Title: Daphnia magna APZ42_022452 (Src substrate cortactin) [A0A0P6GQB8]

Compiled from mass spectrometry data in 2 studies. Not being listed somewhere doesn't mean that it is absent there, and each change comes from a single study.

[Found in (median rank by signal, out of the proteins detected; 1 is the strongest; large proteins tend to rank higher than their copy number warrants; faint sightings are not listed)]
  gut [no. 550 of 5000 (1 study)]
  whole body [no. 1400 of 4400 (1 study)]
  whole organism [no. 1300 of 2300 (1 study)]